Rattus norvegicus FAM111 trypsin like peptidase A (Fam111a)

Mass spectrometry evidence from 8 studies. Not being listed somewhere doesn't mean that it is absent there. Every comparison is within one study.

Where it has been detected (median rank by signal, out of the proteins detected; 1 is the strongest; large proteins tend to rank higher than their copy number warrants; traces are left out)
• astrocytes — no. 720 of 3700 (1 study)
• NR8383 cells — no. 1200 of 6000 (1 study)
• thymus — no. 2300 of 3800 (1 study)
• submandibular gland — no. 3000 of 4700 (1 study)
• INS-1E cells — no. 4900 of 10000 (1 study)
• bone marrow mesenchymal stromal cells — no. 4400 of 7300 (1 study)

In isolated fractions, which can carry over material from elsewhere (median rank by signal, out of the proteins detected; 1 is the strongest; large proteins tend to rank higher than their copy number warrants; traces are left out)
• INS-1E cells, membranes — no. 2300 of 9300 (1 study)

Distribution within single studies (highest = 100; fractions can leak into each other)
• fractions of INS-1E cells: membranes 100, whole 32, nucleus 27, cytoplasm 12

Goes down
• rat INS-1E insulinoma cells; thapsigargin 200 nM (16 h) vs untreated: 2x (n=2)
• rat INS-1E insulinoma cells; palmitate 0.4 mM (24 h) vs untreated: 1.6x (n=2)

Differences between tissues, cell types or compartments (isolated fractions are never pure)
• femoral bone tissue of rats; defect callus with scaffold vs contralateral bone, diabetic rats, 21 days: 1.6x lower (n=4)
• Rattus norvegicus INS-1E cells; cytoplasm vs total lysate: 3.4x lower (n=3)
• Rattus norvegicus INS-1E cells; membrane fraction vs total lysate: 2.6x higher (n=3)